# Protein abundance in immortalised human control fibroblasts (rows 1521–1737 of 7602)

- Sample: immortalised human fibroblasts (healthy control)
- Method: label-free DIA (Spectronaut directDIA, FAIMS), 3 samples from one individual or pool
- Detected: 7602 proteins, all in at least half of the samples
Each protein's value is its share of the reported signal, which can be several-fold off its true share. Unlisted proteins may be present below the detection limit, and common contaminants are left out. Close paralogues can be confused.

1521. RALB, Ras-related protein Ral-B: 87 ppm
1522. AHSA1, Activator of 90 kDa heat shock protein ATPase homolog 1: 87 ppm
1523. CEBPZ, CCAAT/enhancer-binding protein zeta: 87 ppm
1524. NPLOC4, Nuclear protein localization protein 4 homolog: 87 ppm
1525. RAB8B, Ras-related protein Rab-8B: 87 ppm
1526. HMGB1, High mobility group protein B1: 87 ppm
1527. PCOLCE, Procollagen C-endopeptidase enhancer 1: 87 ppm
1528. MRPL2, Large ribosomal subunit protein uL2m: 87 ppm
1529. NOL7, U3 small nucleolar RNA-associated protein NOL7: 87 ppm
1530. NIPSNAP2, Protein NipSnap homolog 2: 87 ppm
1531. TPX2, Targeting protein for Xklp2: 87 ppm
1532. CAT, Catalase: 87 ppm
1533. TMX2, Thioredoxin-related transmembrane protein 2: 86 ppm
1534. ATXN2L, Ataxin-2-like protein: 86 ppm
1535. EIF5B, Eukaryotic translation initiation factor 5B: 86 ppm
1536. BUD31, Protein BUD31 homolog: 86 ppm
1537. SNRPB2, U2 small nuclear ribonucleoprotein B'': 86 ppm
1538. OXCT1, Succinyl-CoA:3-ketoacid coenzyme A transferase 1, mitochondrial: 86 ppm
1539. PARVA, Alpha-parvin: 86 ppm
1540. PRPF38A, Pre-mRNA-splicing factor 38A: 86 ppm
1541. AIMP2, Aminoacyl tRNA synthase complex-interacting multifunctional protein 2: 86 ppm
1542. ARHGAP18, Rho GTPase-activating protein 18: 86 ppm
1543. PPIG, Peptidyl-prolyl cis-trans isomerase G: 86 ppm
1544. MRPS16, Small ribosomal subunit protein bS16m: 86 ppm
1545. MCTS1, Malignant T-cell-amplified sequence 1: 86 ppm
1546. TOPBP1, DNA topoisomerase 2-binding protein 1: 86 ppm
1547. M6PR, Cation-dependent mannose-6-phosphate receptor: 86 ppm
1548. FNDC3B, Fibronectin type III domain-containing protein 3B: 85 ppm
1549. CPSF1, Cleavage and polyadenylation specificity factor subunit 1: 85 ppm
1550. GPC1, Glypican-1: 85 ppm
1551. GORASP2, Golgi reassembly-stacking protein 2: 85 ppm
1552. ATAD2, ATPase family AAA domain-containing protein 2: 85 ppm
1553. COPS6, COP9 signalosome complex subunit 6: 85 ppm
1554. TXLNA, Alpha-taxilin: 85 ppm
1555. UCHL1, Ubiquitin carboxyl-terminal hydrolase isozyme L1: 85 ppm
1556. NCOA5, Nuclear receptor coactivator 5: 85 ppm
1557. RAE1, mRNA export factor RAE1: 85 ppm
1558. ANXA7, Annexin A7: 85 ppm
1559. IMP4, U3 small nucleolar ribonucleoprotein protein IMP4: 85 ppm
1560. MCU, Calcium uniporter protein, mitochondrial: 85 ppm
1561. CNN2, Calponin-2: 85 ppm
1562. WBP11, WW domain-binding protein 11: 84 ppm
1563. MTHFD1L, Monofunctional C1-tetrahydrofolate synthase, mitochondrial: 84 ppm
1564. RAP1A, Ras-related protein Rap-1A: 84 ppm
1565. PIGK, GPI-anchor transamidase: 84 ppm
1566. GDAP2, Ganglioside-induced differentiation-associated protein 2: 84 ppm
1567. VTA1, Vacuolar protein sorting-associated protein VTA1 homolog: 84 ppm
1568. CCN1, CCN family member 1: 84 ppm
1569. FTL, Ferritin light chain: 84 ppm
1570. TPM2, Tropomyosin beta chain: 84 ppm
1571. NSUN2, RNA cytosine C(5)-methyltransferase NSUN2: 83 ppm
1572. BRD4, Bromodomain-containing protein 4: 83 ppm
1573. AKR7A2, Aflatoxin B1 aldehyde reductase member 2: 83 ppm
1574. CSTF1, Cleavage stimulation factor subunit 1: 83 ppm
1575. SMPD4, Sphingomyelin phosphodiesterase 4: 83 ppm
1576. TIMM13, Mitochondrial import inner membrane translocase subunit Tim13: 83 ppm
1577. MRPL50, Large ribosomal subunit protein mL50: 83 ppm
1578. DCAF13, DDB1- and CUL4-associated factor 13: 83 ppm
1579. NIPSNAP1, Protein NipSnap homolog 1: 83 ppm
1580. PRKAR2A, cAMP-dependent protein kinase type II-alpha regulatory subunit: 82 ppm
1581. LIPA, Lysosomal acid lipase/cholesteryl ester hydrolase: 82 ppm
1582. NOTCH2, Neurogenic locus notch homolog protein 2: 82 ppm
1583. TMEM11, Transmembrane protein 11, mitochondrial: 82 ppm
1584. NDUFB8, NADH dehydrogenase [ubiquinone] 1 beta subcomplex subunit 8, mitochondrial: 82 ppm
1585. SQOR, Sulfide:quinone oxidoreductase, mitochondrial: 82 ppm
1586. ZRANB2, Zinc finger Ran-binding domain-containing protein 2: 82 ppm
1587. ARL6IP1, ADP-ribosylation factor-like protein 6-interacting protein 1: 82 ppm
1588. PARP10, Protein mono-ADP-ribosyltransferase PARP10: 82 ppm
1589. EXOSC10, Exosome complex component 10: 82 ppm
1590. GTF2IRD2B, General transcription factor II-I repeat domain-containing protein 2B: 82 ppm
1591. ATP6AP1, V-type proton ATPase subunit S1: 82 ppm
1592. RBM10, RNA-binding protein 10: 81 ppm
1593. PWP1, Periodic tryptophan protein 1 homolog: 81 ppm
1594. MXRA8, Matrix remodeling-associated protein 8: 81 ppm
1595. NCBP2, Nuclear cap-binding protein subunit 2: 81 ppm
1596. UBA2, SUMO-activating enzyme subunit 2: 81 ppm
1597. LAMTOR2, Ragulator complex protein LAMTOR2: 81 ppm
1598. RPL39/RPL39P5, Large ribosomal subunit protein eL39: 81 ppm
1599. IDH1, Isocitrate dehydrogenase [NADP] cytoplasmic: 81 ppm
1600. PPIL1, Peptidyl-prolyl cis-trans isomerase-like 1: 81 ppm
1601. CPNE8, Copine-8: 81 ppm
1602. DDX24, ATP-dependent RNA helicase DDX24: 81 ppm
1603. DERL1, Derlin-1: 81 ppm
1604. TXN2, Thioredoxin, mitochondrial: 81 ppm
1605. ADAM10, Disintegrin and metalloproteinase domain-containing protein 10: 81 ppm
1606. MBD2, Methyl-CpG-binding domain protein 2: 81 ppm
1607. LIMS1, LIM and senescent cell antigen-like-containing domain protein 1: 81 ppm
1608. PLXNB2, Plexin-B2: 81 ppm
1609. TRA2B, Transformer-2 protein homolog beta: 81 ppm
1610. NUMB, Protein numb homolog: 80 ppm
1611. COPS4, COP9 signalosome complex subunit 4: 80 ppm
1612. UBQLN1, Ubiquilin-1: 80 ppm
1613. PLAUR, Urokinase plasminogen activator surface receptor: 80 ppm
1614. RAI14, Ankycorbin: 80 ppm
1615. SPRYD4, SPRY domain-containing protein 4: 80 ppm
1616. MGAT2, Alpha-1,6-mannosyl-glycoprotein 2-beta-N-acetylglucosaminyltransferase: 80 ppm
1617. RNPEP, Aminopeptidase B: 80 ppm
1618. RAB27A, Ras-related protein Rab-27A: 80 ppm
1619. CSTF3, Cleavage stimulation factor subunit 3: 80 ppm
1620. TBL3, Transducin beta-like protein 3: 79 ppm
1621. GOLT1B, Vesicle transport protein GOT1B: 79 ppm
1622. TBCB, Tubulin-folding cofactor B: 79 ppm
1623. DEGS1, Sphingolipid delta(4)-desaturase DES1: 79 ppm
1624. RPL7L1, Ribosomal protein uL30-like: 79 ppm
1625. AK3, GTP:AMP phosphotransferase AK3, mitochondrial: 79 ppm
1626. PITRM1, Presequence protease, mitochondrial: 79 ppm
1627. EMC7, Endoplasmic reticulum membrane protein complex subunit 7: 79 ppm
1628. TXNL1, Thioredoxin-like protein 1: 79 ppm
1629. PEBP1, Phosphatidylethanolamine-binding protein 1: 79 ppm
1630. VPS26A, Vacuolar protein sorting-associated protein 26A: 79 ppm
1631. CHAMP1, Chromosome alignment-maintaining phosphoprotein 1: 79 ppm
1632. PFDN2, Prefoldin subunit 2: 79 ppm
1633. MFGE8, Lactadherin: 79 ppm
1634. SEC24C, Protein transport protein Sec24C: 78 ppm
1635. TK1, Thymidine kinase, cytosolic: 78 ppm
1636. ANP32E, Acidic leucine-rich nuclear phosphoprotein 32 family member E: 78 ppm
1637. ADAM9, Disintegrin and metalloproteinase domain-containing protein 9: 78 ppm
1638. MRPL18, Large ribosomal subunit protein uL18m: 78 ppm
1639. SLC38A2, Sodium-coupled neutral amino acid symporter 2: 78 ppm
1640. UBE2M, NEDD8-conjugating enzyme Ubc12: 78 ppm
1641. UTP4, U3 small nucleolar RNA-associated protein 4 homolog: 78 ppm
1642. DYNC1LI2, Cytoplasmic dynein 1 light intermediate chain 2: 78 ppm
1643. CSNK2A2, Casein kinase II subunit alpha': 78 ppm
1644. BCCIP, BRCA2 and CDKN1A-interacting protein: 78 ppm
1645. GLRX3, Glutaredoxin-3: 78 ppm
1646. ECH1, Delta(3,5)-Delta(2,4)-dienoyl-CoA isomerase, mitochondrial: 78 ppm
1647. BZW2, eIF5-mimic protein 1: 77 ppm
1648. CDCA8, Borealin: 77 ppm
1649. RBM22, Pre-mRNA-splicing factor RBM22: 77 ppm
1650. TRIP12, E3 ubiquitin-protein ligase TRIP12: 77 ppm
1651. EMC3, ER membrane protein complex subunit 3: 77 ppm
1652. SBDS, Ribosome maturation protein SBDS: 77 ppm
1653. NDUFC2, NADH dehydrogenase [ubiquinone] 1 subunit C2: 77 ppm
1654. TJP2, Tight junction protein 2: 77 ppm
1655. CD9, CD9 antigen: 77 ppm
1656. PACSIN2, Protein kinase C and casein kinase substrate in neurons protein 2: 77 ppm
1657. MRPL4, Large ribosomal subunit protein uL4m: 77 ppm
1658. KIF23, Kinesin-like protein KIF23: 77 ppm
1659. JPT1, Jupiter microtubule associated homolog 1: 77 ppm
1660. THOC6, THO complex subunit 6: 77 ppm
1661. CDK5RAP3, CDK5 regulatory subunit-associated protein 3: 76 ppm
1662. BMS1, Ribosome biogenesis protein BMS1 homolog: 76 ppm
1663. CREB1, Cyclic AMP-responsive element-binding protein 1: 76 ppm
1664. MPZL1, Myelin protein zero-like protein 1: 76 ppm
1665. EHD1, EH domain-containing protein 1: 76 ppm
1666. CLPB, Mitochondrial disaggregase: 75 ppm
1667. FAM120A, Constitutive coactivator of PPAR-gamma-like protein 1: 75 ppm
1668. NDUFA3, NADH dehydrogenase [ubiquinone] 1 alpha subcomplex subunit 3: 75 ppm
1669. MPDZ, Multiple PDZ domain protein: 75 ppm
1670. GIPC1, PDZ domain-containing protein GIPC1: 75 ppm
1671. NOP10, H/ACA ribonucleoprotein complex subunit 3: 75 ppm
1672. RBM34, RNA-binding protein 34: 75 ppm
1673. FBN1, Fibrillin-1: 75 ppm
1674. PI4K2A, Phosphatidylinositol 4-kinase type 2-alpha: 75 ppm
1675. CHERP, Calcium homeostasis endoplasmic reticulum protein: 75 ppm
1676. CYBRD1, Plasma membrane ascorbate-dependent reductase CYBRD1: 75 ppm
1677. WDR36, WD repeat-containing protein 36: 75 ppm
1678. SUPT5H, Transcription elongation factor SPT5: 75 ppm
1679. PPIF, Peptidyl-prolyl cis-trans isomerase F, mitochondrial: 74 ppm
1680. RBM17, Splicing factor 45: 74 ppm
1681. PRCP, Lysosomal Pro-X carboxypeptidase: 74 ppm
1682. CD248, Endosialin: 74 ppm
1683. BTF3, Transcription factor BTF3: 74 ppm
1684. DNTTIP2, Deoxynucleotidyltransferase terminal-interacting protein 2: 74 ppm
1685. LGALS3BP, Galectin-3-binding protein: 74 ppm
1686. ITPRID2, Protein ITPRID2: 74 ppm
1687. SP100, Nuclear autoantigen Sp-100: 74 ppm
1688. UTP14A, U3 small nucleolar RNA-associated protein 14 homolog A: 74 ppm
1689. STRAP, Serine-threonine kinase receptor-associated protein: 74 ppm
1690. CRNKL1, Crooked neck-like protein 1: 74 ppm
1691. TMED5, Transmembrane emp24 domain-containing protein 5: 73 ppm
1692. BTF3L4, Transcription factor BTF3 homolog 4: 73 ppm
1693. NDUFAF2, NADH dehydrogenase [ubiquinone] 1 alpha subcomplex assembly factor 2: 73 ppm
1694. PALLD, Palladin: 73 ppm
1695. MMUT, Methylmalonyl-CoA mutase, mitochondrial: 73 ppm
1696. CTR9, RNA polymerase-associated protein CTR9 homolog: 73 ppm
1697. CYRIB, CYFIP-related Rac1 interactor B: 73 ppm
1698. MPHOSPH10, U3 small nucleolar ribonucleoprotein protein MPP10: 73 ppm
1699. RIC8A, Chaperone Ric-8A: 73 ppm
1700. TUBG1, Tubulin gamma-1 chain: 73 ppm
1701. SLC16A1, Monocarboxylate transporter 1: 73 ppm
1702. SNAP23, Synaptosomal-associated protein 23: 73 ppm
1703. COA3, Cytochrome c oxidase assembly factor 3 homolog, mitochondrial: 73 ppm
1704. CUL4A, Cullin-4A: 73 ppm
1705. TEX10, Testis-expressed protein 10: 72 ppm
1706. KIF20A, Kinesin-like protein KIF20A: 72 ppm
1707. NUP188, Nucleoporin NUP188: 72 ppm
1708. MTX1, Metaxin-1: 72 ppm
1709. MTA1, Metastasis-associated protein MTA1: 72 ppm
1710. EIF4H, Eukaryotic translation initiation factor 4H: 72 ppm
1711. PQBP1, Polyglutamine-binding protein 1: 72 ppm
1712. SCO1, Protein SCO1 homolog, mitochondrial: 72 ppm
1713. ARHGEF2, Rho guanine nucleotide exchange factor 2: 72 ppm
1714. RPA2, Replication protein A 32 kDa subunit: 72 ppm
1715. TOR1B, Torsin-1B: 72 ppm
1716. AIDA, Axin interactor, dorsalization-associated protein: 72 ppm
1717. LNPK, Endoplasmic reticulum junction formation protein lunapark: 72 ppm
1718. STUB1, E3 ubiquitin-protein ligase CHIP: 71 ppm
1719. NCKAP1, Nck-associated protein 1: 71 ppm
1720. H1-1, Histone H1.1: 71 ppm
1721. ACTA1, Actin, alpha skeletal muscle: 71 ppm
1722. LAMTOR1, Ragulator complex protein LAMTOR1: 71 ppm
1723. SUGT1, Protein SGT1 homolog: 71 ppm
1724. CAPN1, Calpain-1 catalytic subunit: 71 ppm
1725. THOC3, THO complex subunit 3: 71 ppm
1726. DCTN1, Dynactin subunit 1: 71 ppm
1727. MPRIP, Myosin phosphatase Rho-interacting protein: 71 ppm
1728. YLPM1, YLP motif-containing protein 1: 71 ppm
1729. ADK, Adenosine kinase: 71 ppm
1730. ZFR, Zinc finger RNA-binding protein: 71 ppm
1731. MRPS26, Small ribosomal subunit protein mS26: 71 ppm
1732. GSR, Glutathione reductase, mitochondrial: 71 ppm
1733. PRRC2C, Protein PRRC2C: 71 ppm
1734. MSH2, DNA mismatch repair protein Msh2: 71 ppm
1735. GBF1, Golgi-specific brefeldin A-resistance guanine nucleotide exchange factor 1: 70 ppm
1736. CSNK1A1, Casein kinase I isoform alpha: 70 ppm
1737. ALDH4A1, Delta-1-pyrroline-5-carboxylate dehydrogenase, mitochondrial: 70 ppm